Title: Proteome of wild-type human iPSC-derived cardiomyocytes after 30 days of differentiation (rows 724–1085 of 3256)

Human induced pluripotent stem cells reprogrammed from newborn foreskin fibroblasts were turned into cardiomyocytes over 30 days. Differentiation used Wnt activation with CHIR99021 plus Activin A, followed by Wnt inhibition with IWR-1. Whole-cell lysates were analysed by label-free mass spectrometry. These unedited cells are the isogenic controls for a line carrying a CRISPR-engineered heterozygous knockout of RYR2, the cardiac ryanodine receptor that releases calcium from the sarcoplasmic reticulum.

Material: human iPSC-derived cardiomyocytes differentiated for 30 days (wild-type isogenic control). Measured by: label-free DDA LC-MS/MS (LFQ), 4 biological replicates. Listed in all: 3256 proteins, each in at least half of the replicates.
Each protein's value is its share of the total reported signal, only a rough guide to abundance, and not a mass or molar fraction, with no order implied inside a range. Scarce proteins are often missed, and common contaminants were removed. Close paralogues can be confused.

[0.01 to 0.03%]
  ACADS [P16219]
  ACIN1 [Q9UKV3]
  ACOT9 [Q9Y305]
  ACTL6A [O96019]
  ADPRHL1 [Q8NDY3]
  AIMP1 [Q12904]
  AK4 [P27144]
  ALDH1B1 [P30837]
  ALDH6A1 [Q02252]
  ANXA1 [P04083]
  AP2A1 [O95782]
  AP2M1 [Q96CW1]
  ARID1A [O14497]
  ARL8B [Q9NVJ2]
  ARPC2 [O15144]
  ARPC4 [P59998]
  ATAD1 [Q8NBU5]
  ATP1B3 [P54709]
  ATP5F1EP2/ATP5F1E [Q5VTU8]
  ATP5IF1 [Q9UII2]
  ATP5MJ [P56378]
  BANF1 [O75531]
  BUB3 [O43684]
  CAPRIN1 [Q14444]
  CAT [P04040]
  CAVIN1 [Q6NZI2]
  CDV3 [Q9UKY7]
  CFL2 [Q9Y281]
  CLIC1 [O00299]
  COL4A2 [P08572]
  COPB2 [P35606]
  CORO6 [Q6QEF8]
  COX6A1 [P12074]
  CPSF6 [Q16630]
  CRAT [P43155]
  CSNK2A1/CSNK2A3 [P68400]
  CTSB [P07858]
  CYB5A [P00167]
  DAP3 [P51398]
  DAZAP1 [Q96EP5]
  DCTN1 [Q14203]
  DDX6 [P26196]
  DGLUCY [Q7Z3D6]
  DKC1 [O60832]
  DNAJA1 [P31689]
  DNAJA2 [O60884]
  DSG2 [Q14126]
  DYNLL2/DYNLL1 [Q96FJ2]
  DYSF [O75923]
  ECI2 [O75521]
  EIF2S2 [P20042]
  EIF2S3/EIF2S3B [P41091]
  EIF3B [P55884]
  EIF3E [P60228]
  EIF3F [O00303]
  EIF3I [Q13347]
  EIF3L [Q9Y262]
  EIF4G2 [P78344]
  EIF5A [P63241]
  ESYT1 [Q9BSJ8]
  FAHD1 [Q6P587]
  FERMT2 [Q96AC1]
  FHL2 [Q14192]
  FTSJ3 [Q8IY81]
  G3BP1 [Q13283]
  G3BP2 [Q9UN86]
  GJA1 [P17302]
  GLB1 [P16278]
  GNS [P15586]
  GPX1 [P07203]
  GRHPR [Q9UBQ7]
  GTPBP4 [Q9BZE4]
  GYS1 [P13807]
  H1-10 [Q92522]
  H1-3 [P16402]
  HACD3 [Q9P035]
  HCFC1 [P51610]
  HDGFL2 [Q7Z4V5]
  HIBADH [P31937]
  HMGN1 [P05114]
  HMOX2 [P30519]
  HSD17B12 [Q53GQ0]
  HSPB2 [Q16082]
  HSPH1 [Q92598]
  IGF2BP2 [Q9Y6M1]
  IPO7 [O95373]
  IVD [P26440]
  KARS1 [Q15046]
  KGD4 [P82909]
  LAMTOR1 [Q6IAA8]
  LAP3 [P28838]
  LTBP1 [Q14766]
  MAGOHB [Q96A72]
  MARS1 [P56192]
  MCAM [P43121]
  MCCC1 [Q96RQ3]
  MCCC2 [Q9HCC0]
  MCM2 [P49736]
  MCM5 [P33992]
  MCM6 [Q14566]
  MCM7 [P33993]
  MESD [Q14696]
  MRPL4 [Q9BYD3]
  MRPS18B [Q9Y676]
  MRPS27 [Q92552]
  MT-ATP8 [P03928]
  MTDH [Q86UE4]
  MYBBP1A [Q9BQG0]
  NAP1L1 [P55209]
  NAP1L4 [Q99733]
  NARS1 [O43776]
  NAV1 [Q8NEY1]
  NDUFA12 [Q9UI09]
  NDUFA2 [O43678]
  NDUFA3 [O95167]
  NDUFA5 [Q16718]
  NDUFB11 [Q9NX14]
  NDUFB8 [O95169]
  NDUFB9 [Q9Y6M9]
  NDUFS4 [O43181]
  NID2 [Q14112]
  NIPSNAP2 [O75323]
  NIPSNAP3A [Q9UFN0]
  NOMO2/NOMO3 [Q5JPE7]
  NUDT21 [O43809]
  P4HA2 [O15460]
  PABPN1 [Q86U42]
  PARK7 [Q99497]
  PCK2 [Q16822]
  PDHX [O00330]
  PELP1 [Q8IZL8]
  PGD [P52209]
  PGM5 [Q15124]
  PICALM [Q13492]
  PITRM1 [Q5JRX3]
  PLEKHA7 [Q6IQ23]
  POPDC2 [Q9HBU9]
  PPIF [P30405]
  PPP1R12B [O60237]
  PRKAR2A [P13861]
  PSMA2 [P25787]
  PSMA4 [P25789]
  PSMB5 [P28074]
  PSMB7 [Q99436]
  PSMD12 [O00232]
  PSMD6 [Q15008]
  PSME1 [Q06323]
  PSME2 [Q9UL46]
  PTBP2 [Q9UKA9]
  PTCD3 [Q96EY7]
  PTGES2 [Q9H7Z7]
  PYCR1 [P32322]
  QKI [Q96PU8]
  RAB14 [P61106]
  RAC1/RAC2 [P63000]
  RAI14 [Q9P0K7]
  RANBP2 [P49792]
  RBM3 [P98179]
  RBM39 [Q14498]
  RBM8A [Q9Y5S9]
  RCN2 [Q14257]
  RDX [P35241]
  REEP5 [Q00765]
  RFTN1 [Q14699]
  RHOA [P61586]
  RHOT2 [Q8IXI1]
  RNPS1 [Q15287]
  RPA1 [P27694]
  RPL30 [P62888]
  RPL34 [P49207]
  RPL38 [P63173]
  RPS5 [P46782]
  RTN3 [O95197]
  RTRAF [Q9Y224]
  SCFD1 [Q8WVM8]
  SCP2 [P22307]
  SDHB [P21912]
  SMARCA5 [O60264]
  SMARCC2 [Q8TAQ2]
  SMC3 [Q9UQE7]
  SNRPA [P09012]
  SNRPE [P62304]
  SNRPN/SNRPB [P63162]
  SON [P18583]
  SPCS2 [Q15005]
  SRRM1 [Q8IYB3]
  SRSF3 [P84103]
  STAT1 [P42224]
  STRN [O43815]
  STT3A [P46977]
  SUB1 [P53999]
  TALDO1 [P37837]
  TMED2 [Q15363]
  TPP1 [O14773]
  TRIM55 [Q9BYV6]
  U2AF1 [Q01081]
  UBAP2L [Q14157]
  UBQLN1 [Q9UMX0]
  UQCR10 [Q9UDW1]
  USP5 [P45974]
  VAMP3 [Q15836]
  VARS1 [P26640]
  YARS1 [P54577]
  ZFR [Q96KR1]

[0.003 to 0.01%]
  AARS1 [P49588]
  ACAA1 [P09110]
  ACP2 [P11117]
  ACSF2 [Q96CM8]
  ACSL3 [O95573]
  ADAR [P55265]
  AFDN [P55196]
  AGL [P35573]
  ALDH3A2 [P51648]
  ALDOC [P09972]
  APOBEC2 [Q9Y235]
  ARF4 [P18085]
  ARG2 [P78540]
  ARMCX2 [Q7L311]
  ASPH [Q12797]
  ATP6V0C [P27449]
  ATP6V1A [P38606]
  BASP1 [P80723]
  BRIX1 [Q8TDN6]
  CADM1 [Q9BY67]
  CBX1 [P83916]
  CCAR1 [Q8IX12]
  CCDC141 [Q6ZP82]
  CDC42 [P60953]
  CLDN6 [P56747]
  CLGN [O14967]
  CNN3 [Q15417]
  COA3 [Q9Y2R0]
  COL1A1 [P02452]
  CORO1C [Q9ULV4]
  CRYZ [Q08257]
  CSRP1 [P21291]
  DAD1 [P61803]
  DARS2 [Q6PI48]
  DBT [P11182]
  DDX18 [Q9NVP1]
  DDX21 [Q9NR30]
  DDX42 [Q86XP3]
  DDX46 [Q7L014]
  DNAJB11 [Q9UBS4]
  DNAJC11 [Q9NVH1]
  DNM1L [O00429]
  DPYSL2 [Q16555]
  EBP [Q15125]
  EHD1 [Q9H4M9]
  EIF4A2 [Q14240]
  EIF4H [Q15056]
  EMC1 [Q8N766]
  FIP1L1 [Q6UN15]
  FIS1 [Q9Y3D6]
  FKBP4 [Q02790]
  FXYD6 [Q9H0Q3]
  GBE1 [Q04446]
  GCN1 [Q92616]
  GFM1 [Q96RP9]
  GNG12 [Q9UBI6]
  GNG5 [P63218]
  GPD2 [P43304]
  HEXB [P07686]
  IFITM3 [Q01628]
  IPO5 [O00410]
  LPP [Q93052]
  LUC7L2 [Q9Y383]
  MAGED2 [Q9UNF1]
  MAPRE1 [Q15691]
  MCM4 [P33991]
  MRPL19 [P49406]
  MRPS22 [P82650]
  MRPS23 [Q9Y3D9]
  MRPS35 [P82673]
  MRPS9 [P82933]
  MTHFD2 [P13995]
  MTX2 [O75431]
  MYLK3 [Q32MK0]
  NDUFB4 [O95168]
  NDUFS7 [O75251]
  NME1 [P15531]
  NOP2 [P46087]
  NPTN [Q9Y639]
  NUCB1 [Q02818]
  NUP155 [O75694]
  NUP93 [Q8N1F7]
  OBSL1 [O75147]
  PAICS [P22234]
  PCCA [P05165]
  PCCB [P05166]
  PCMT1 [P22061]
  PDCD6IP [Q8WUM4]
  PNN [Q9H307]
  PON2 [Q15165]
  PPA2 [Q9H2U2]
  PPFIBP1 [Q86W92]
  PSMB3 [P49720]
  PSMD14 [O00487]
  PSMD4 [P55036]
  PSMD7 [P51665]
  PSMD8 [P48556]
  PTPN1 [P18031]
  PYGM [P11217]
  RANGAP1 [P46060]
  RBM25 [P49756]
  RER1 [O15258]
  RPL18A [Q02543]
  RPL32 [P62910]
  RPS15 [P62841]
  RPS24 [P62847]
  RRAS [P10301]
  SARS1 [P49591]
  SART3 [Q15020]
  SCAMP1 [O15126]
  SCCPDH [Q8NBX0]
  SEC23A [Q15436]
  SEC61A1 [P61619]
  SF3A2 [Q15428]
  SH3BGR [P55822]
  SLC25A1 [P53007]
  SLC27A6 [Q9Y2P4]
  SLC7A5 [Q01650]
  SLIRP [Q9GZT3]
  SMARCA4 [P51532]
  SMARCD3 [Q6STE5]
  SMARCE1 [Q969G3]
  SMU1 [Q2TAY7]
  SNRNP40 [Q96DI7]
  SNRPA1 [P09661]
  SNU13 [P55769]
  SRP9 [P49458]
  SRPRB [Q9Y5M8]
  SRSF10 [O75494]
  SSR1 [P43307]
  SSR4 [P51571]
  SSRP1 [Q08945]
  STING1 [Q86WV6]
  STMN1 [P16949]
  STRAP [Q9Y3F4]
  STT3B [Q8TCJ2]
  STYXL2 [Q5VZP5]
  SYNE2 [Q8WXH0]
  SYNPO [Q8N3V7]
  TAGLN2 [P37802]
  TARS1 [P26639]
  TCERG1 [O14776]
  TECR [Q9NZ01]
  TIMM13 [Q9Y5L4]
  TIMM50 [Q3ZCQ8]
  TMEM65 [Q6PI78]
  TMX3 [Q96JJ7]
  TPM4 [P67936]
  TXNL1 [O43396]
  UBE2N [P61088]
  USO1 [O60763]
  USP14 [P54578]
  USP28 [Q96RU2]
  USP7 [Q93009]
  VPS35 [Q96QK1]
  WBP11 [Q9Y2W2]
  YLPM1 [P49750]
  ZNF207 [O43670]